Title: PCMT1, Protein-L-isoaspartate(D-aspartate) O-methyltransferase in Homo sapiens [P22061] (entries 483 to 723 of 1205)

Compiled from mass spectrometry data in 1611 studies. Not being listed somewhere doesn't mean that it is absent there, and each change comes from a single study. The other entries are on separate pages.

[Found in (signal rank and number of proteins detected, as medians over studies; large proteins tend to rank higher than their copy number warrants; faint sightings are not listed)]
lymph node  #590 of 2000 (1 study)
primary hepatocytes  #920 of 4900 (3 studies, 910 to 1100)
drain fluid  #510 of 1500 (1 study)
urothelial tumor cells  #800 of 3700 (1 study)
NCI-H838 cells  #740 of 3100 (1 study)
CD8+ CAR-T cells  #1100 of 6400 (1 study)
MV4-11 cells  #1100 of 6700 (5 studies, 640 to 1200)
stratum corneum  #790 of 3500 (1 study)
pancreatic tumor  #950 of 5100 (4 studies, 660 to 1200)
iPSC-derived podocytes  #770 of 3400 (1 study)
intestinal organoid monolayers (Homo sapiens with microbial community)  #1100 of 6300 (1 study)
colon submucosa/wall  #730 of 3000 (1 study)
thoracic aorta  #1100 of 6800 (1 study)
transplanted colon organoids  #910 of 4700 (1 study)
adrenal gland  #1100 of 6300 (3 studies, 910 to 1700)
Hs 578T cells  #1000 of 5600 (2 studies, 680 to 1300)
CCRF-CEM cells  #800 of 3600 (1 study)
A549 cells  #1100 of 6300 (28 studies, middle half 880 to 1300)
iPSC-derived neural cells  #1200 of 8300 (1 study)
thyroid gland  #840 of 4000 (3 studies, 630 to 1000)
THP-1 macrophages  #850 of 4000 (10 studies, middle half 640 to 1000)
CD4+ CAR-T cells  #960 of 5100 (1 study)
urothelial tumoroids  #840 of 3800 (1 study)
dermal lymphatic endothelial cells  #920 of 4600 (1 study)
mature monocyte-derived dendritic cells  #830 of 3800 (1 study)
sonicate fluid  #590 of 1900 (2 studies, 430 to 740)
triple-negative breast cancer cells  #650 of 2300 (1 study)
MOLT-16 cells  #790 of 3400 (1 study)
colon  #900 of 4300 (8 studies, middle half 650 to 960)
AML blasts  #1000 of 5800 (2 studies, 670 to 1400)
cortical plate  #690 of 2600 (1 study)
OVSAHO cells  #960 of 5000 (1 study)
carotid artery  #640 of 2200 (1 study)
SIG-M5 cells  #1000 of 5800 (1 study)
Kasumi-1 cells  #970 of 5000 (2 studies, 920 to 1000)
Huh7 cells (Homo sapiens with MERS coronavirus)  #1100 of 6900 (1 study)
skeletal muscle myotubes  #800 of 3400 (2 studies, 640 to 960)
synovial membrane  #1100 of 7000 (1 study)
ARPE-19 cells  #1100 of 6600 (2 studies, 790 to 1400)
colon goblet cells  #1100 of 6800 (1 study)
teratoma  #810 of 3400 (1 study)
surgical drain fluid  #570 of 1700 (1 study)
THP-1 macrophages (Homo sapiens with Vaccinia virus)  #1200 of 7200 (1 study)
differentiated neural progenitor cells  #1100 of 5900 (1 study)
visceral adipose tissue  #660 of 2300 (3 studies, 370 to 720)
CuFi-5 cells  #840 of 3700 (1 study)
C-28/I2 cells  #860 of 3800 (1 study)
HFFF2 cells  #1100 of 6700 (1 study)
luminal progenitor cells  #1100 of 5800 (1 study)
glomerulus  #600 of 1800 (5 studies, 470 to 1300)
lung airway cells  #540 of 1500 (1 study)
SeAx cells  #830 of 3500 (1 study)
skin  #800 of 3200 (12 studies, middle half 640 to 1000)
aortic valve  #870 of 3800 (1 study)
CD4+ T cells  #1000 of 5200 (4 studies, 680 to 2500)
ovary  #850 of 3600 (2 studies, 560 to 1100)
SEM cells  #1300 of 8100 (1 study)
H292 cells  #580 of 1700 (1 study)
induced pluripotent stem cells  #1200 of 7200 (19 studies, middle half 870 to 1800)
HT-29 cells  #1200 of 7500 (5 studies, 760 to 3100)
urinary bladder  #960 of 4600 (1 study)
DU145 cells  #1100 of 6200 (2 studies, 1000 to 1200)
SK-MEL-147 cells  #1300 of 8000 (1 study)
Caki-1 cells  #670 of 2200 (3 studies, 450 to 1100)
SKM-1 cells  #1100 of 6000 (1 study)
lentoid bodies  #1300 of 8700 (1 study)
upper respiratory tract swabs (Homo sapiens with Severe acute respiratory syndrome coronavirus 2)  #500 of 1200 (1 study)
ML-2 cells  #1100 of 5800 (1 study)
KMS-34 cells  #980 of 4700 (1 study)
Calu-3 cells (Homo sapiens with Severe acute respiratory syndrome coronavirus 2)  #1200 of 7400 (4 studies, 840 to 1500)
diffuse intrinsic pontine glioma cells  #730 of 2600 (1 study)
OVCAR-3 cells  #1200 of 7300 (3 studies, 1100 to 2600)
olfactory neuroepithelial cells  #780 of 2900 (1 study)
retinal pigment epithelium  #1200 of 7100 (1 study)
lung tumor  #990 of 4700 (5 studies, 660 to 1700)
lymphoblastoid cells  #870 of 3600 (2 studies, 840 to 890)
MO3.13 cells  #730 of 2600 (2 studies, 540 to 930)
iPSC-derived cardiomyocytes  #820 of 3300 (7 studies, 540 to 1800)
liver spheroids  #1100 of 5900 (1 study)
ERα-CALUX cells  #1000 of 4700 (1 study)
BT-474 cells  #1100 of 5800 (4 studies, 800 to 1700)
NT2-D1 cells  #1000 of 4800 (1 study)
colon mucosa  #890 of 3700 (4 studies, 680 to 1100)
endometrial stromal cells  #520 of 1300 (1 study)
ACHN cells  #850 of 3400 (1 study)
SW1463 cells  #1400 of 8600 (1 study)
JHOC-5 cells  #1200 of 6900 (2 studies, 920 to 1500)
colorectal adenoma  #1100 of 5200 (2 studies, 700 to 1400)
acute myeloid leukemia cells  #960 of 4300 (1 study)
SH-SY5Y cells  #1200 of 7100 (15 studies, middle half 810 to 1500)
HCT-15 cells  #1100 of 5900 (2 studies, 230 to 2000)
epiretinal membrane  #500 of 1200 (1 study)
colorectal tumor  #940 of 4000 (5 studies, 760 to 2300)
tumor interstitial fluid  #700 of 2200 (1 study)
cerebrospinal fluid  #470 of 1000 (16 studies, middle half 420 to 510)
DLD-1 cells  #960 of 4200 (8 studies, middle half 810 to 1100)
CD8+ T cells  #720 of 2400 (4 studies, 490 to 930)
MCF7-TR cells  #530 of 1300 (1 study)
Caki-2 cells  #850 of 3300 (1 study)
Ishikawa cells  #1100 of 5400 (2 studies, 470 to 1700)
iPSC-derived macrophages  #1000 of 4500 (4 studies, 600 to 1200)
SD-1 cells  #1100 of 5700 (1 study)
SQ20B cells  #850 of 3200 (1 study)
monocytes (Homo sapiens with Zika virus)  #800 of 2800 (1 study)
cultured cancer cells  #1400 of 8300 (1 study)
143B cells  #1000 of 4500 (1 study)
gastric tumor tissue  #580 of 1500 (1 study)
OCI-AML3 cells  #1100 of 5100 (2 studies, 1000 to 1100)
wound fluid  #420 of 750 (1 study)
myospheres  #750 of 2500 (1 study)
H1792 cells  #820 of 2900 (1 study)
endothelial cells  #1000 of 4300 (1 study)
MUTZ-3 cells  #980 of 4200 (1 study)
meningioma  #700 of 2100 (1 study)
skin dermal-epidermal junction  #460 of 920 (1 study)
pancreas  #910 of 3600 (6 studies, 690 to 2000)
A549 cells (Homo sapiens with Simian adenovirus Y25 with Severe acute respiratory syndrome coronavirus 2)  #1200 of 6400 (1 study)
amnion  #700 of 2100 (1 study)
pancreatic cancer cells  #1200 of 6300 (3 studies, 880 to 2700)
LNCaP cells  #1100 of 5000 (8 studies, middle half 930 to 1200)
BT-549 cells  #1200 of 5900 (4 studies, 1000 to 1700)
hTERT RPE-1 cells  #1300 of 7100 (3 studies, 1100 to 2500)
THP-1 cells (Homo sapiens with Semliki Forest virus)  #1100 of 4900 (1 study)
RC-K8 cells  #1400 of 7800 (1 study)
HK-2 cells  #1000 of 4600 (2 studies, 860 to 1200)
dental pulp stem cells  #1000 of 4400 (1 study)
liver metastasis  #1300 of 7000 (1 study)
NALM-6 cells  #1400 of 8100 (1 study)
LS174T cells  #1100 of 4700 (2 studies, 910 to 1200)
seminal vesicle  #660 of 1800 (1 study)
OECM-1 cells  #1300 of 6700 (1 study)
sural nerve  #470 of 920 (1 study)
A549-ACE2 cells (Homo sapiens with Severe acute respiratory syndrome coronavirus 2)  #1200 of 5700 (3 studies, 490 to 3600)
vitreous humor  #360 of 550 (2 studies, 340 to 390)
tumor pericytes  #1200 of 5600 (1 study)
A549-ACE2 cells (Homo sapiens with Severe acute respiratory syndrome-related coronavirus)  #1200 of 5700 (1 study)
neural stem cell spheroids  #800 of 2600 (1 study)
BT-20 cells  #1200 of 6000 (2 studies, 610 to 1800)
meibomian gland carcinoma cells  #960 of 3800 (1 study)
HPNE cells  #1100 of 4900 (1 study)
T24 cells  #1000 of 4400 (4 studies, 750 to 2600)
HPAF-II cells  #820 of 2700 (3 studies, 360 to 1200)
IGROV1 cells  #1100 of 5200 (1 study)
saliva  #480 of 930 (4 studies, 280 to 640)
anus  #800 of 2600 (1 study)
HFF-1 cells (Homo sapiens with Human betaherpesvirus 5)  #1100 of 5100 (1 study)
lung adenocarcinoma cells  #1200 of 5600 (3 studies, 410 to 1900)
A549-ACE2 cells  #1200 of 5700 (3 studies, 500 to 3600)
MM.1S cells  #1200 of 5600 (8 studies, middle half 1100 to 1600)
BT40 cells  #1100 of 4600 (1 study)
subplate  #460 of 830 (1 study)
jejunal enteroids  #1300 of 6700 (1 study)
testis  #990 of 3900 (2 studies, 760 to 1200)
epithelium overlying fibroblastic foci  #800 of 2500 (1 study)
Huh7 cells (Homo sapiens with Poliovirus)  #680 of 1800 (1 study)
RPTEC/TERT1 cells  #930 of 3300 (2 studies, 900 to 970)
3D intestinal model  #530 of 1100 (1 study)
embryonic stem cells  #1400 of 7100 (6 studies, 640 to 2800)
92-1 cells  #880 of 2900 (1 study)
granulosa cells  #1000 of 4000 (4 studies, 950 to 2400)
MDA-MB-231-LM2 cells  #1200 of 5600 (1 study)
H9 embryonic stem cells  #1100 of 4600 (1 study)
thyroid  #720 of 1900 (3 studies, 570 to 1200)
alveoli  #610 of 1400 (1 study)
3D intestinal model (Homo sapiens with Entamoeba histolytica)  #580 of 1200 (1 study)
enteroids  #1300 of 6300 (1 study)
glioblastoma stem cells  #960 of 3400 (1 study)
striatum  #480 of 840 (1 study)
temporal artery  #1100 of 4200 (1 study)
RERF-LC-KJ cells  #940 of 3300 (1 study)
bronchoalveolar lavage fluid (Homo sapiens with Severe acute respiratory syndrome coronavirus 2)  #440 of 720 (1 study)
pelvis bone marrow  #1200 of 5500 (1 study)
MNT-1 cells  #1300 of 5800 (2 studies, 940 to 1600)
exocrine pancreas  #1300 of 5800 (2 studies, 1200 to 1300)
JSQ-3 cells  #950 of 3300 (1 study)
H1944 cells  #860 of 2700 (1 study)
trophectoderm stem cells  #910 of 3000 (1 study)
iPSC-derived microglia  #1300 of 6500 (3 studies, 720 to 2700)
lung  #950 of 3200 (10 studies, middle half 620 to 980)
cultured breast cell line  #1400 of 6900 (1 study)
nasal epithelium ALI culture  #1100 of 4300 (1 study)
umbilical cord blood  #780 of 2200 (1 study)
monocyte-derived dendritic cells  #770 of 2100 (1 study)
fibroblastic foci  #750 of 2000 (2 studies, 720 to 780)
HepaRG cells  #790 of 2200 (3 studies, 740 to 990)
Calu-3 cells  #1500 of 7400 (2 studies, 1200 to 1700)
bronchoalveolar lavage fluid  #750 of 2000 (3 studies, 580 to 1300)
internal thoracic artery endothelial cells  #930 of 3000 (1 study)
lung alveoli  #700 of 1700 (1 study)
colon organoids  #980 of 3300 (3 studies, 960 to 1200)
iPSC-derived cardiomyocyte differentiation culture  #1100 of 4400 (1 study)
honeycomb cyst airway  #1000 of 3500 (1 study)
placenta  #680 of 1600 (3 studies, 670 to 1100)
bone marrow mesenchymal stem cells  #1100 of 4000 (3 studies, 460 to 1600)
pancreatic stroma  #770 of 2000 (1 study)
PEO1 cells  #1400 of 6300 (1 study)
OE19 cells  #980 of 3200 (1 study)
nasal epithelium ALI culture (Homo sapiens with Severe acute respiratory syndrome coronavirus 2)  #1100 of 4300 (1 study)
LUHMES cells  #1200 of 4700 (2 studies)
inner limiting membrane  #450 of 670 (1 study)
451Lu cells  #1100 of 4000 (1 study)
hepatic stellate cells  #1400 of 6400 (1 study)
Patu-T cells  #920 of 2800 (1 study)
Huh7 cells (Homo sapiens with Zika virus)  #740 of 1800 (1 study)
intestinal epithelial cell monolayers  #1300 of 5500 (1 study)
cortical neurons  #820 of 2200 (1 study)
cytotrophoblast progenitor cells  #950 of 2900 (1 study)
ovarian carcinoma  #1200 of 4400 (1 study)
C1R cells  #840 of 2200 (1 study)
vertebra bone marrow  #1300 of 5400 (1 study)
sputum  #840 of 2200 (2 studies)
medial ganglionic eminence  #500 of 760 (1 study)
HT-1080 cells  #1300 of 5000 (5 studies, 780 to 1800)
OE33 cells  #1200 of 4600 (2 studies, 540 to 1900)
tumor-associated macrophages  #1200 of 4700 (2 studies, 1200 to 1300)
liver microtissues  #650 of 1300 (1 study)
mature monocyte-derived dendritic cells (Homo sapiens with human herpesvirus 1)  #1100 of 3800 (1 study)
spinal cord  #520 of 820 (1 study)
tumor  #1400 of 6200 (1 study)
WI-38 cells  #910 of 2500 (1 study)
cerebellar white matter  #540 of 890 (1 study)
fibroblasts  #1400 of 5700 (6 studies, 1000 to 1700)
bile  #820 of 2000 (2 studies, 570 to 1100)
mesenchymal stem cells  #1300 of 4800 (4 studies, 560 to 1900)
endothelial colony forming cells  #1700 of 8300 (1 study)
kidney  #1000 of 3100 (8 studies, middle half 830 to 1200)
rectal cancer  #1200 of 4000 (1 study)
liver  #1200 of 4700 (21 studies, middle half 1100 to 1600)
pheochromocytoma cells  #1100 of 3600 (1 study)
uterine fluid  #900 of 2400 (1 study)
UMRC-2 cells  #900 of 2400 (1 study)
Ewing sarcoma xenograft tumors (Homo sapiens with Mus musculus)  #1400 of 5600 (1 study)
SUIT-2 cells  #890 of 2300 (2 studies, 880 to 900)
skeletal muscle organoids  #560 of 920 (1 study)
BPH1 cells  #740 of 1600 (1 study)
MKN45 cells  #920 of 2400 (1 study)
liver sinusoidal endothelial cells  #1500 of 6800 (1 study)
D283 Med cells  #1800 of 9600 (1 study)
lateral ganglionic eminence  #520 of 770 (1 study)
placental villi (Homo sapiens with Zika virus)  #1100 of 3200 (1 study)
mammary epithelial and breast cancer cell lines  #1200 of 4300 (1 study)